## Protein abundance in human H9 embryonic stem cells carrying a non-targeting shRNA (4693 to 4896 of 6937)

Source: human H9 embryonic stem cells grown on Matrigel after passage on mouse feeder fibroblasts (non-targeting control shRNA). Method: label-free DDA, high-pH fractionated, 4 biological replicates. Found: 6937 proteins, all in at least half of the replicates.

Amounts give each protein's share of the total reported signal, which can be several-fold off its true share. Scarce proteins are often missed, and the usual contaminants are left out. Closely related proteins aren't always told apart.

rank,gene,share (ppm),detected in
4693,MTARC2,12,4/4
4694,NSMCE1,12,4/4
4695,PTTG1/PTTG2,12,4/4
4696,ATRN,12,4/4
4697,SYF2,12,3/4
4698,CDC42BPA,12,4/4
4699,Smad2,12,4/4
4700,NFKB2,12,4/4
4701,CANT1,12,4/4
4702,TSPYL1,12,3/4
4703,TAF6L,12,4/4
4704,SOWAHC,12,4/4
4705,IMPDH1,12,4/4
4706,MPP7,12,4/4
4707,Rac3,12,4/4
4708,ARHGAP35,12,4/4
4709,STON2,12,4/4
4710,CRLF3,12,4/4
4711,SCAF1,12,4/4
4712,NME6,12,4/4
4713,TEFM,12,4/4
4714,VANGL1,12,4/4
4715,SPDL1,12,4/4
4716,CCNT1,12,4/4
4717,KDSR,12,4/4
4718,FAM117B,12,4/4
4719,POM121,12,4/4
4720,DNAAF2,12,4/4
4721,ZNF738,12,4/4
4722,CHMP7,12,4/4
4723,TMEM131,12,4/4
4724,PJA2,12,4/4
4725,COX6B1,12,4/4
4726,ARSB,12,4/4
4727,SNRNP27,12,4/4
4728,DPCD,12,4/4
4729,YIPF5,12,4/4
4730,ATP2A3,12,4/4
4731,TAF1,12,3/4
4732,Csrp1,12,4/4
4733,PIAS2,12,4/4
4734,Fhl1,12,4/4
4735,LZTS2,12,4/4
4736,STX10,12,4/4
4737,GABPB1,12,4/4
4738,BRD9,12,4/4
4739,GPN3,12,4/4
4740,MPHOSPH6,12,4/4
4741,GEMIN8,12,4/4
4742,PRXL2B,12,4/4
4743,INPP5B,12,4/4
4744,TPRG1L,12,4/4
4745,ASAP3,12,4/4
4746,CNN1,12,4/4
4747,SERPING1,12,4/4
4748,SLC20A1,12,4/4
4749,NAA30,12,4/4
4750,PET100,12,4/4
4751,AAGAB,12,4/4
4752,ACTR10,12,4/4
4753,TSEN34,12,4/4
4754,HGH1,12,4/4
4755,POMK,12,4/4
4756,GINS1,12,4/4
4757,PDLIM7,12,3/4
4758,NUB1,12,4/4
4759,Csnk1d,12,4/4
4760,AGTRAP,12,4/4
4761,KDM4A,12,4/4
4762,SMARCA2,12,3/4
4763,Tmem263,12,4/4
4764,GLUL,12,4/4
4765,LARGE2,12,4/4
4766,SPINT2,12,2/4
4767,HSP90AB1,12,4/4
4768,ACTR8,12,3/4
4769,DTL,12,4/4
4770,SLC30A9,12,4/4
4771,RCN3,11,4/4
4772,DYNC2H1,11,4/4
4773,VAMP3/VAMP2,11,4/4
4774,TMEM192,11,4/4
4775,PDE6D,11,4/4
4776,EIF4ENIF1,11,4/4
4777,MOB4,11,2/4
4778,SESTD1,11,4/4
4779,MANBAL,11,3/4
4780,LHFPL2,11,4/4
4781,TMUB1,11,4/4
4782,IFRD2,11,4/4
4783,PPP6R1,11,4/4
4784,ARHGAP11A,11,4/4
4785,GRN,11,4/4
4786,GET1,11,4/4
4787,RECQL5,11,4/4
4788,TRMU,11,4/4
4789,PLEKHA1,11,4/4
4790,Runx1t1,11,4/4
4791,ATF2,11,4/4
4792,ARHGAP5,11,4/4
4793,PDF,11,4/4
4794,GPATCH1,11,4/4
4795,SBF2,11,4/4
4796,Eipr1,11,4/4
4797,RETSAT,11,4/4
4798,ZNF691,11,4/4
4799,INPP4A,11,4/4
4800,PDXP,11,4/4
4801,SLC30A6,11,3/4
4802,CCDC71,11,4/4
4803,FUNDC1,11,4/4
4804,COL14A1,11,4/4
4805,JADE1,11,4/4
4806,PIGG,11,4/4
4807,CDK16,11,4/4
4808,BAP1,11,4/4
4809,SIN3A,11,4/4
4810,B3GAT3,11,4/4
4811,ZBTB21,11,4/4
4812,LRP4,11,4/4
4813,VPS37A,11,4/4
4814,GPR107,11,4/4
4815,ASF1B,11,4/4
4816,FOXP4,11,4/4
4817,USP3,11,4/4
4818,DHRS11,11,4/4
4819,FRA10AC1,11,4/4
4820,RB1,11,4/4
4821,Naa40,11,3/4
4822,RAB15,11,4/4
4823,Myl9,11,4/4
4824,TENT4B,11,4/4
4825,FAM32A,11,4/4
4826,FBXO30,11,4/4
4827,FBP1,11,4/4
4828,SCAI,11,4/4
4829,OBSL1,11,4/4
4830,CHMP4A,11,4/4
4831,QPCTL,11,4/4
4832,DPY19L1,11,4/4
4833,RSU1,11,4/4
4834,CRELD2,11,4/4
4835,TCF3,11,4/4
4836,Tpst1,11,4/4
4837,TDRD3,11,3/4
4838,CHML,11,3/4
4839,FAM3A,11,4/4
4840,NCKIPSD,11,4/4
4841,SFXN5,11,4/4
4842,PRPF18,11,4/4
4843,SUZ12,11,4/4
4844,GTF2H3,11,4/4
4845,KSR1,11,4/4
4846,CCDC85C,11,4/4
4847,Vps8,11,4/4
4848,WWC2,11,4/4
4849,SELENOI,11,4/4
4850,CLSPN,11,4/4
4851,YRDC,11,4/4
4852,Tmem65,11,4/4
4853,SLC25A29,11,4/4
4854,TUT7,11,4/4
4855,PEX16,11,4/4
4856,ATG13,11,4/4
4857,HMGCR,11,4/4
4858,MCFD2,11,4/4
4859,ERGIC2,11,4/4
4860,Vldlr,11,4/4
4861,PHKB,11,4/4
4862,GSTCD,11,4/4
4863,SEPTIN5,11,4/4
4864,TIMM22,11,4/4
4865,Smad3,11,4/4
4866,BRCC3,11,4/4
4867,GAN,11,4/4
4868,Cdk2ap1,11,4/4
4869,CWF19L2,11,4/4
4870,B4GALT5,11,4/4
4871,SUV39H2,11,4/4
4872,TGS1,11,4/4
4873,DMAC2L,11,4/4
4874,TIMM13,11,4/4
4875,SEMA4D,11,4/4
4876,GNE,11,4/4
4877,ZNF362,11,3/4
4878,METTL26,11,4/4
4879,NHSL3,11,4/4
4880,BAG4,11,4/4
4881,SMG9,11,4/4
4882,Numbl,11,4/4
4883,NOTCH2,11,4/4
4884,DUS3L,11,4/4
4885,PI4K2B,11,4/4
4886,POP7,11,3/4
4887,INO80C,11,4/4
4888,PRKCQ,10,4/4
4889,RASSF8,10,3/4
4890,SLC52A2,10,4/4
4891,TPRKB,10,3/4
4892,SH3D19,10,4/4
4893,LEFTY2,10,3/4
4894,FEM1B,10,4/4
4895,ACSF2,10,4/4
4896,FKRP,10,4/4